Protein mago nashi homolog (MAGOH), Gallus gallus

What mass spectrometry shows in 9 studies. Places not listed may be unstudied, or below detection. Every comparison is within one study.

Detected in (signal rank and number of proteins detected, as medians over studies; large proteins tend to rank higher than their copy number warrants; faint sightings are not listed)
• DT40 cells | #460 of 5100 (2 studies, 400 to 520)
• midbrain | #500 of 5800 (1 study)
• chondrogenic micromass culture | #510 of 5900 (1 study)
• brain | #830 of 6300 (1 study)
• liver | #910 of 5300 (1 study)
• DF-1 cells (Gallus gallus with Infectious bursal disease virus) | #1000 of 2900 (1 study)
• DF-1 cells | #1600 of 2800 (1 study)
• bursa of Fabricius (Gallus gallus with Reticuloendotheliosis virus) | #2300 of 5600 (1 study)

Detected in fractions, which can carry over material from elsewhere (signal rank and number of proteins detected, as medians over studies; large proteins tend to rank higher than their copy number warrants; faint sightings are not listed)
• DT40 cells, chromatin | #320 of 4200 (1 study)

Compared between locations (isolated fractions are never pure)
• migrasomes (collagen) vs cell body [Gallus gallus embryo cells]: 1.8x lower (n=3)
• migrasomes (trypsin) vs cell body [Gallus gallus embryo cells]: 1.9x lower (n=2)